== Protein composition of a mitochondria-enriched fraction from Paradiplonema papillatum (1 to 203 of 1218) ==

Mitochondria of the marine diplonemid Paradiplonema papillatum were enriched by lysing cells with nitrogen cavitation and collecting the 36%/60% interface of a sucrose step gradient. Diplonemid mitochondria are notable for a genome split into many small circular molecules. Their pyruvate dehydrogenase complex uses a prokaryote-derived aceE protein in place of the usual eukaryotic E1 subunit.

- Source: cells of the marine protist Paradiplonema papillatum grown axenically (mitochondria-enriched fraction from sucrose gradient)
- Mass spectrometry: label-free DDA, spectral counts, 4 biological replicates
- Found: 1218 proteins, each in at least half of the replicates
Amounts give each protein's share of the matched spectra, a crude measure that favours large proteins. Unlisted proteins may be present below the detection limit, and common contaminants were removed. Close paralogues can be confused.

DIPPA_12368.mRNA.1: 1.6%; DIPPA_00705.mRNA.1: 1.4%; ATP synthase subunit beta mitochondrial (DIPPA_22100.mRNA.1): 1%; DIPPA_70165.mRNA.1: 0.94%; DIPPA_23146.mRNA.1: 0.87%; Endoplasmin homolog (DIPPA_25876.mRNA.1): 0.85%; Probable citrate synthase mitochondrial (DIPPA_07423.mRNA.1): 0.84%; DIPPA_19810.mRNA.1: 0.71%; Luminal-binding protein 4 (DIPPA_22280.mRNA.1): 0.68%; DIPPA_18039.mRNA.1: 0.64%; hypothetical protein (DIPPA_08223.mRNA.1): 0.63%; Chaperonin HSP60, mitochondrial (DIPPA_01753.mRNA.1): 0.62%; Glutamate dehydrogenase 2 (DIPPA_30830.mRNA.1): 0.62%; Protein disulfide-isomerase (DIPPA_15896.mRNA.1): 0.6%; DIPPA_04057.mRNA.1: 0.6%; Aconitate hydratase B (DIPPA_19939.mRNA.1): 0.6%; cytochrome C oxidase subunit IV putative (DIPPA_22841.mRNA.1): 0.56%; Heat shock 70 kDa protein, mitochondrial (DIPPA_35596.mRNA.1): 0.5%; Pyruvate dehydrogenase E1 component (DIPPA_31725.mRNA.1): 0.49%.
hypothetical protein (DIPPA_08220.mRNA.1): 0.49%; DIPPA_26119.mRNA.1: 0.49%; Dihydrolipoyl dehydrogenase (DIPPA_01402.mRNA.1): 0.48%; DIPPA_11695.mRNA.1: 0.47%; DIPPA_22291.mRNA.1: 0.45%; Alpha-xylosidase (DIPPA_30608.mRNA.1): 0.45%; DIPPA_35624.mRNA.1: 0.44%; Heat shock 70 kDa protein (DIPPA_22115.mRNA.1): 0.44%; Calreticulin (DIPPA_34765.mRNA.1): 0.44%; hypothetical protein (DIPPA_22900.mRNA.1): 0.44%; hypothetical protein DQ04_02681100 (DIPPA_09499.mRNA.1): 0.43%; Flagellar Member 1 (DIPPA_29380.mRNA.1): 0.42%; conserved hypothetical protein (DIPPA_20247.mRNA.1): 0.42%; DIPPA_26414.mRNA.1: 0.41%; hypothetical protein TM35_000481390 (DIPPA_30843.mRNA.1): 0.39%; Group 1 truncated hemoglobin GlbN (DIPPA_03199.mRNA.1): 0.39%; DIPPA_09249.mRNA.1: 0.38%; DIPPA_05326.mRNA.1: 0.38%; DIPPA_35123.mRNA.1: 0.38%.
DIPPA_15717.mRNA.1: 0.38%; Fructose-bisphosphate aldolase glycosomal (DIPPA_30805.mRNA.1): 0.37%; Protein P18 mitochondrial (DIPPA_25906.mRNA.1): 0.36%; DIPPA_06286.mRNA.1: 0.36%; DIPPA_16888.mRNA.1: 0.36%; argonaute-like protein 1 (DIPPA_09821.mRNA.1): 0.36%; ATP synthase gamma chain (DIPPA_19982.mRNA.1): 0.36%; Sulfate adenylyltransferase (DIPPA_28752.mRNA.1): 0.35%; Histone H2B.1 (DIPPA_26292.mRNA.1): 0.35%; Aspartate aminotransferase mitochondrial (DIPPA_01513.mRNA.1): 0.33%; DIPPA_10718.mRNA.1: 0.33%; Alpha-aminoadipic semialdehyde synthase (DIPPA_30110.mRNA.1): 0.32%; DIPPA_13585.mRNA.1: 0.32%; DIPPA_17669.mRNA.1: 0.32%; DIPPA_22788.mRNA.1: 0.32%; TNF receptor-associated protein 1 homolog mitochondrial (DIPPA_21889.mRNA.1): 0.32%; Myosin heavy chain kinase A (DIPPA_09481.mRNA.1): 0.31%; Propionyl-CoA carboxylase beta chain (DIPPA_15560.mRNA.1): 0.31%; Serine hydroxymethyltransferase 2 (DIPPA_03786.mRNA.1): 0.31%.
hypothetical protein (DIPPA_33465.mRNA.1): 0.31%; Mitochondrial phosphate carrier protein (DIPPA_01572.mRNA.1): 0.31%; Ubiquinol-cytochrome-c reductase complex core protein 2 mitochondrial (DIPPA_08341.mRNA.1): 0.31%; DIPPA_17054.mRNA.1: 0.31%; DIPPA_11523.mRNA.1: 0.3%; Cytosolic isocitrate dehydrogenase (DIPPA_26172.mRNA.1): 0.3%; hypothetical protein DQ04_01051070 (DIPPA_25050.mRNA.1): 0.3%; DIPPA_29966.mRNA.1: 0.29%; Chaperone protein DnaK (DIPPA_01837.mRNA.1): 0.29%; hypothetical protein (DIPPA_20329.mRNA.1): 0.29%; DIPPA_09505.mRNA.1: 0.29%; Malate dehydrogenase 2 mitochondrial (DIPPA_02342.mRNA.1): 0.29%; 2-amino-3-ketobutyrate coenzyme A ligase (DIPPA_30438.mRNA.1): 0.29%; hypothetical protein (DIPPA_25414.mRNA.1): 0.28%; Probable methylmalonate-semialdehyde dehydrogenase mitochondrial (DIPPA_00717.mRNA.1): 0.28%; Glutamate dehydrogenase 2 (DIPPA_30827.mRNA.1): 0.28%; DIPPA_22978.mRNA.1: 0.28%; Pyruvate phosphate dikinase (DIPPA_24119.mRNA.1): 0.27%; Myosin heavy chain kinase B (DIPPA_24788.mRNA.1): 0.27%.
Probable histone H2A.4 (DIPPA_32825.mRNA.1): 0.27%; DIPPA_27167.mRNA.1: 0.27%; DIPPA_02535.mRNA.1: 0.27%; Peptidyl-prolyl cis-trans isomerase (DIPPA_16866.mRNA.1): 0.26%; 187-kDa microtubule-associated protein AIR9 (DIPPA_17318.mRNA.1): 0.26%; hypothetical protein (DIPPA_09931.mRNA.1): 0.25%; DIPPA_04799.mRNA.1: 0.25%; Succinyl-CoA ligase subunit beta (DIPPA_13681.mRNA.1): 0.25%; DIPPA_12062.mRNA.1: 0.25%; Kinesin-3 (DIPPA_28298.mRNA.1): 0.25%; Beta-hexosaminidase 1 (DIPPA_16808.mRNA.1): 0.24%; Putative K(+)-stimulated pyrophosphate-energized sodium pump (DIPPA_04508.mRNA.1): 0.24%; hypothetical protein TraAM80_08378 partial (DIPPA_29967.mRNA.1): 0.24%; V-type proton ATPase catalytic subunit A (DIPPA_35328.mRNA.1): 0.24%; Histidine ammonia-lyase (DIPPA_12822.mRNA.1): 0.24%; 5-methyltetrahydropteroyltriglutamate--homocysteine methyltransferase (DIPPA_15658.mRNA.1): 0.24%; NAD(P)H azoreductase (DIPPA_25126.mRNA.1): 0.24%; hypothetical protein (DIPPA_24837.mRNA.1): 0.23%; Dolichyl-diphosphooligosaccharide--protein glycosyltransferase subunit 1A (DIPPA_04848.mRNA.1): 0.23%.
hypothetical protein (DIPPA_01128.mRNA.1): 0.23%; Propionyl-CoA carboxylase alpha chain mitochondrial (DIPPA_21851.mRNA.1): 0.23%; hypothetical protein conserved (DIPPA_04502.mRNA.1): 0.23%; DIPPA_11407.mRNA.1: 0.23%; DIPPA_03337.mRNA.1: 0.22%; Probable ornithine aminotransferase (DIPPA_25060.mRNA.1): 0.22%; flagellar protein essential for flagellar pocket biogenesis (DIPPA_18463.mRNA.1): 0.22%; hypothetical protein (DIPPA_08808.mRNA.1): 0.22%; hypothetical protein (DIPPA_12869.mRNA.1): 0.22%; DIPPA_26290.mRNA.1: 0.22%; Myosin heavy chain kinase A (DIPPA_04885.mRNA.1): 0.22%; DIPPA_15765.mRNA.1: 0.22%; hypothetical protein (DIPPA_04459.mRNA.1): 0.21%; DEAD-box ATP-dependent RNA helicase 53 (DIPPA_12740.mRNA.1): 0.21%; DIPPA_10720.mRNA.1: 0.21%; Cytochrome b-c1 complex subunit Rieske-3 mitochondrial (DIPPA_08181.mRNA.1): 0.21%; DIPPA_25625.mRNA.1: 0.21%; Prohibitin-6 mitochondrial (DIPPA_33450.mRNA.1): 0.21%; Succinate dehydrogenase flavoprotein subunit 1 mitochondrial (DIPPA_14400.mRNA.1): 0.2%.
hypothetical protein (DIPPA_06559.mRNA.1): 0.2%; Probable glutaryl-CoA dehydrogenase mitochondrial (DIPPA_19946.mRNA.1): 0.2%; Glyoxysomal fatty acid beta-oxidation multifunctional protein MFP-a (DIPPA_17914.mRNA.1): 0.2%; hypothetical protein (DIPPA_07473.mRNA.1): 0.2%; conserved hypothetical protein (DIPPA_02896.mRNA.1): 0.2%; Probable protein disulfide-isomerase A6 (DIPPA_26895.mRNA.1): 0.2%; DIPPA_14880.mRNA.1: 0.2%; Sorbitol dehydrogenase (DIPPA_23822.mRNA.1): 0.2%; Cycloartenol-C-24-methyltransferase 1 (DIPPA_00335.mRNA.1): 0.19%; Phosphoglycerate kinase glycosomal (DIPPA_32830.mRNA.1): 0.19%; hypothetical protein AMSG_11957 (DIPPA_33575.mRNA.1): 0.19%; Alternative oxidase mitochondrial (DIPPA_09286.mRNA.1): 0.19%; Methylcrotonoyl-CoA carboxylase subunit alpha mitochondrial (DIPPA_27157.mRNA.1): 0.19%; V-type proton ATPase subunit B (DIPPA_35614.mRNA.1): 0.19%; Probable medium-chain specific acyl-CoA dehydrogenase mitochondrial (DIPPA_17086.mRNA.1): 0.19%; hypothetical protein (DIPPA_06714.mRNA.1): 0.19%; hypothetical protein (DIPPA_34761.mRNA.1): 0.19%; Probable electron transfer flavoprotein subunit alpha mitochondrial (DIPPA_21838.mRNA.1): 0.19%; High mobility group B protein 13 (DIPPA_17448.mRNA.1): 0.19%.
hypothetical protein (DIPPA_12261.mRNA.1): 0.18%, detected in 3 of 4; Kinesin-like protein KIP2 (DIPPA_24767.mRNA.1): 0.18%; Choline O-acetyltransferase (DIPPA_20479.mRNA.1): 0.18%; Cytochrome c (DIPPA_21729.mRNA.1): 0.18%; DIPPA_31673.mRNA.1: 0.18%; hypothetical protein (DIPPA_14792.mRNA.1): 0.18%; Ketol-acid reductoisomerase mitochondrial (DIPPA_08251.mRNA.1): 0.18%; hypothetical protein conserved (DIPPA_11233.mRNA.1): 0.18%; hypothetical protein (DIPPA_25904.mRNA.1): 0.18%; Dapdiamide synthesis protein DdaC (DIPPA_07144.mRNA.1): 0.18%; Succinyl-CoA ligase subunit alpha-1 mitochondrial (DIPPA_07860.mRNA.1): 0.18%; DIPPA_23253.mRNA.1: 0.18%; Viral cathepsin (DIPPA_13417.mRNA.1): 0.18%; hypothetical protein (DIPPA_13676.mRNA.1): 0.17%; Protein disulfide-isomerase like 2-1 (DIPPA_22292.mRNA.1): 0.17%; Gamma-glutamyl phosphate reductase (DIPPA_11377.mRNA.1): 0.17%; DIPPA_10741.mRNA.1: 0.17%; DIPPA_26973.mRNA.1: 0.17%; hypothetical protein (DIPPA_28109.mRNA.1): 0.17%.
Dolichyl-diphosphooligosaccharide--protein glycosyltransferase 48 kDa subunit (DIPPA_02461.mRNA.1): 0.17%; hypothetical protein TraAM80_02996 (DIPPA_23529.mRNA.1): 0.17%; hypothetical protein (DIPPA_05928.mRNA.1): 0.17%; Serine carboxypeptidase-like 40 (DIPPA_17558.mRNA.1): 0.17%; hypothetical protein (DIPPA_03408.mRNA.1): 0.16%; DIPPA_02697.mRNA.1: 0.16%; Adenylate kinase (DIPPA_53701.mRNA.1): 0.16%; Electron transfer flavoprotein-ubiquinone oxidoreductase mitochondrial (DIPPA_24638.mRNA.1): 0.16%; Probable methylmalonyl-CoA mutase mitochondrial (DIPPA_34833.mRNA.1): 0.16%; #MITO 1 HMMTOP #PFAM - #BLASTP_UNIREF90 0.0 Putative uncharacterized protein (TR73504__c1_g1_i1__m.13508): 0.16%; Tripeptidyl-peptidase sed3 (DIPPA_26194.mRNA.1): 0.16%; Aqualysin-1 (DIPPA_29124.mRNA.1): 0.16%; DIPPA_24980.mRNA.1: 0.16%; ADP ATP carrier protein (DIPPA_22119.mRNA.1): 0.16%; hypothetical protein (DIPPA_30731.mRNA.1): 0.16%; DIPPA_27574.mRNA.1: 0.16%; calmodulin-like protein containing EF hand domain (DIPPA_24371.mRNA.1): 0.16%; DIPPA_31510.mRNA.1: 0.16%; Coenzyme A disulfide reductase (DIPPA_17749.mRNA.1): 0.16%.
Kinesin-like protein unc-104 (DIPPA_14412.mRNA.1): 0.16%; DIPPA_34862.mRNA.1: 0.16%; ATP synthase subunit delta mitochondrial (DIPPA_08627.mRNA.1): 0.15%; Calcium-binding protein CML19 (DIPPA_26474.mRNA.1): 0.15%; #MITO 1 Mitoprot #PFAM PF00125.19 Histone Core histone H2A/H2B/H3/H4 #BLASTP_UNIREF90 7e-18 Histone H2B (TR133520__c8_g2_i1__m.32469): 0.15%; Calcium-transporting ATPase sarcoplasmic/endoplasmic reticulum type (DIPPA_19759.mRNA.1): 0.15%; Probable E3 ubiquitin-protein ligase HERC2 (DIPPA_09710.mRNA.1): 0.15%; Very-long-chain (3R)-3-hydroxyacyl-CoA dehydratase hpo-8 (DIPPA_24809.mRNA.1): 0.15%; Flagellar calcium-binding protein (DIPPA_00528.mRNA.1): 0.15%; hypothetical protein (DIPPA_25752.mRNA.1): 0.15%; Probable enoyl-CoA hydratase echA8 (DIPPA_19588.mRNA.1): 0.15%; Superoxide dismutase (DIPPA_05570.mRNA.1): 0.15%; EH domain-containing protein 2 (DIPPA_20507.mRNA.1): 0.15%; hypothetical protein (DIPPA_06546.mRNA.1): 0.15%; DIPPA_09456.mRNA.1: 0.15%; Probable vacuolar protease A (DIPPA_27140.mRNA.1): 0.15%; Malate synthase G (DIPPA_25797.mRNA.1): 0.15%; 2-oxoglutarate dehydrogenase mitochondrial (DIPPA_04229.mRNA.1): 0.15%; Caltractin (DIPPA_23471.mRNA.1): 0.14%.
DIPPA_12943.mRNA.1: 0.14%; Isovaleryl-CoA dehydrogenase mitochondrial (DIPPA_19927.mRNA.1): 0.14%; DnaJ protein ERDJ3B (DIPPA_08622.mRNA.1): 0.14%, detected in 3 of 4; Probable succinyl-CoA:3-ketoacid coenzyme A transferase mitochondrial (DIPPA_15967.mRNA.1): 0.14%; Acetyl-CoA acetyltransferase (DIPPA_21400.mRNA.1): 0.14%; Probable aminomethyltransferase mitochondrial (DIPPA_18343.mRNA.1): 0.14%; Prolycopene isomerase chloroplastic (DIPPA_08343.mRNA.1): 0.14%; Fatty acid oxidation complex subunit alpha (DIPPA_35107.mRNA.1): 0.14%; DIPPA_10177.mRNA.1: 0.14%; hypothetical protein (DIPPA_18784.mRNA.1): 0.14%, detected in 3 of 4; Protein henna (DIPPA_35494.mRNA.1): 0.14%; hypothetical protein DQ04_00321030 (DIPPA_11751.mRNA.1): 0.14%; Cytochrome b5 (DIPPA_24243.mRNA.1): 0.14%.

Respiratory and matrix proteins are near the top, including ATP synthase beta and gamma, cytochrome c oxidase subunit IV, citrate synthase, mitochondrial HSP60 and HSP70, dihydrolipoyl dehydrogenase and a protein annotated as pyruvate dehydrogenase E1 component. Endoplasmic reticulum proteins (endoplasmin, BiP, protein disulfide-isomerase, calreticulin) and glycosomal aldolase and phosphoglycerate kinase are also abundant. This fraction is therefore enriched for mitochondria but still contains other membranes and organelles.